**Fgr (Tyrosine-protein kinase Fgr), Mus musculus**

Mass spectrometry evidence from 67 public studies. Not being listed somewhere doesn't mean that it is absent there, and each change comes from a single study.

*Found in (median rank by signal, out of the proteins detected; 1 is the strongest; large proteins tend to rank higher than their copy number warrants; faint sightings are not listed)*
• blood myeloid cells — rank 260 of 6000 (1 study)
• bone marrow neutrophils — rank 280 of 4000 (3 studies, 250 to 370)
• lung neutrophils — rank 340 of 4000 (2 studies, 240 to 430)
• bone marrow myeloid cells — rank 92 of 300 (1 study)
• splenic red pulp macrophages — rank 650 of 6400 (1 study)
• spinal cord macrophages — rank 830 of 8400 (1 study)
• synovial fluid — rank 470 of 2000 (1 study)
• alveolar macrophages — rank 810 of 4000 (1 study)
• calvaria — rank 880 of 4600 (1 study)
• pelvis — rank 1100 of 6100 (1 study)
• femur — rank 1200 of 6200 (1 study)
• forearm bone — rank 1300 of 6400 (1 study)
• peritoneal macrophages — rank 1300 of 6800 (1 study)
• cecal submucosal edema — rank 760 of 2100 (1 study)
• Hoxb8-derived neutrophils — rank 1100 of 3900 (1 study)
• liver-recruited macrophages — rank 1200 of 4600 (1 study)
• bone marrow monocytes — rank 1200 of 4100 (1 study)
• bone marrow-derived dendritic cells — rank 980 of 2900 (2 studies, 890 to 1100)
• spleen — rank 1800 of 7800 (8 studies, middle half 1600 to 2300)
• bone marrow — rank 1800 of 6200 (3 studies, 1500 to 1800)
• bone marrow-derived dendritic cells (Mus musculus with Murine coronavirus) — rank 1200 of 2600 (1 study)
• saliva — rank 1500 of 2700 (1 study)
• colon — rank 2800 of 7500 (1 study)
• peritoneal exudate cells — rank 2300 of 4700 (1 study)
• peritoneal mast cells — rank 2300 of 4700 (1 study)
• lineage-negative bone marrow cells — rank 2100 of 4000 (1 study)
• preosteoclasts — rank 2500 of 5600 (1 study)
• bone marrow-derived macrophages — rank 3000 of 7000 (2 studies, 2300 to 3800)
• striatum — rank 3300 of 7800 (1 study)
• RAW264.7 cells — rank 2900 of 5100 (4 studies, 1900 to 3300)
• B cells — rank 3200 of 6000 (1 study)
• cultured microglia — rank 3400 of 7000 (1 study)
• microglia — rank 3800 of 7400 (1 study)
• bone marrow inflammatory monocytes — rank 3700 of 6700 (1 study)
• thymus — rank 4000 of 7900 (2 studies, 2900 to 5200)
• lung — rank 3800 of 6800 (6 studies, 2700 to 4700)
• marginal zone B cells — rank 3400 of 4900 (1 study)
• splenic marginal zone B cells — rank 3400 of 4900 (1 study)
• lung tumor — rank 3800 of 5500 (1 study)
• liver — rank 4700 of 7800 (3 studies, 2900 to 5200)
• CD4+ T cells — rank 4800 of 7100 (1 study)

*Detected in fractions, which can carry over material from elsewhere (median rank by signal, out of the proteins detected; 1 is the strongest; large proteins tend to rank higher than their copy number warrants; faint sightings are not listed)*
• spleen, integral membranes — rank 150 of 2200 (1 study)
• splenic dendritic cells, plasma membrane — rank 150 of 1400 (1 study)
• bone marrow, membranes — rank 810 of 8500 (1 study)
• lung, integral membranes — rank 580 of 2200 (1 study)
• bone marrow neutrophils, neutrophil extracellular traps — rank 1000 of 4600 (1 study)

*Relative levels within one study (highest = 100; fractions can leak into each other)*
• spleen 100, bone marrow 85, lung 30

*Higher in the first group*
• rapamycin vs no rapamycin, both with anti-IgM + anti-CD40 + IL-4 — primary B cells from mouse lymph nodes, activated in culture — 2.3-fold (n=3)
• Compound 27 Elovl1 inhibitor (5 days) vs vehicle — cytoplasmic fraction of bone marrow cells from INR leukemic mice co-cultured with bone marrow endothelial cells — 2.3-fold (n=3)
• LPS plus dexamethasone vs LPS alone (24 h) — bone marrow-derived macrophages differentiated in vitro with M-CSF from C57BL/6J mice — 4-fold (n=4)
• FOXK1 overexpression vs empty vector, non-stimulated — primary CD4+ T cells from mice transduced with a Foxk1 vector vs primary CD4+ T cells from mice transduced with an empty vector — 1.6-fold (n=4)
• FOXK1 overexpression vs empty vector, both activated with CD3/CD28 for 24 h — primary CD4+ T cells from mice transduced with a Foxk1 vector vs primary CD4+ T cells from mice transduced with an empty vector — 1.8-fold (n=4)
• FOXK1 overexpression vs empty vector, both activated with CD3/CD28 for 48 h — primary CD4+ T cells from mice transduced with a Foxk1 vector vs primary CD4+ T cells from mice transduced with an empty vector — 1.8-fold (n=4)
• DSS colitis day 10 vs healthy — decellularized extracellular matrix of colon from mice — 3.5-fold (n=5)
• day 4 neutrophils vs day 0 progenitors, control cells — neutrophils differentiated from mouse Hoxb8 cells for 4 days vs mouse Hoxb8 cell-derived progenitors, before differentiation — quantified only in d4 control (n=3)
• CDAHFD vs regular chow — liver of mice — 3.1-fold (n=6)
• hepatocyte Tsc1 knockout with RagA GTP vs wild type — livers of adult female mice after 24 h fasting — 1.4-fold (n=4)
• high-fat diet vs normal chow diet — liver of mice — 1.6-fold (n=8)
• cerulein-induced acute pancreatitis vs sham — pancreas of mice — 2.9-fold (n=6)
• RANKL vs no RANKL, both with M-CSF and arginine — preosteoclasts derived from mouse bone marrow cells cultured with M-CSF — 2.1-fold (n=4)
• IFN-γ activation vs resting — phagosomes isolated from RAW264.7 mouse macrophages — 2.9-fold (n=3)
• imiquimod with vehicle gel vs vehicle gel only — back skin of adult mice — 3.8-fold (n=6)
• 4 weeks vs 1 week of age — spleen of C57BL/6J mice — 2.5-fold (n=10)
• hypoxia vs normoxia, wild type — murine T cells — 2.3-fold (n=4)

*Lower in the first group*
• LPS + IL-4 stimulation vs naive — primary B cells from mouse lymph nodes, activated in culture — 4.6-fold (n=3)
• activated vs naive — primary B cells from mouse lymph nodes — 3.7-fold (n=3)
• LPS and IL-4 (24 h) vs naive — CD19+ B cells sorted from lymph nodes of adult C57BL/6 mice — 3.1-fold (n=3)
• TLR9 ligand added vs none, in wild-type B cells stimulated with anti-IgM and anti-CD40 — splenic CD23+ B cells from mice, purified and stimulated in vitro — 2.4-fold (n=4)
• TLR9 ligand added vs none, in Rock1 knockout B cells stimulated with anti-IgM and anti-CD40 — splenic CD23+ B cells from mice, purified and stimulated in vitro — 2.3-fold (n=4)
• anti-CD40 (40 h) vs naive — B cells purified from lymph nodes of adult C57BL/6 mice — 2-fold (n=3)
• anti-CD40 + IL-4 (40 h) vs naive — B cells purified from lymph nodes of adult C57BL/6 mice — 4.9-fold (n=3)
• anti-IgM (40 h) vs naive — B cells purified from lymph nodes of adult C57BL/6 mice — 10-fold (n=3)
• anti-IgM + anti-CD40 (40 h) vs naive — B cells purified from lymph nodes of adult C57BL/6 mice — 18-fold (n=3); this study has 2 more such comparisons
• methyl beta-cyclodextrin (24 h) vs vehicle — membrane fraction of bone marrow cells from INR leukemic mice cultured ex vivo — 1.8-fold (n=3)
• zileuton vs vehicle gel, both with imiquimod — back skin of adult mice — 1.5-fold (n=6)
• cligosiban vs vehicle gel, both with imiquimod — back skin of adult mice — 1.6-fold (n=6)
• anti-IL-17RA antibody vs vehicle gel, both with imiquimod — back skin of adult mice — 1.5-fold (n=6)

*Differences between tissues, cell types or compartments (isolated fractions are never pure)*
• CD11b-high vs CD11b-low precursors, both from control mice — Mus musculus bone marrow monocytes — 11-fold higher (n=4)
• pDC vs cDC1 — Mus musculus — 3.1-fold higher (n=4)
• pDC vs cDC2 — Mus musculus — 1.6-fold higher (n=4)
• exosomes vs parental cell lysate — Mus musculus T-cell blasts — 7.9-fold higher (n=3)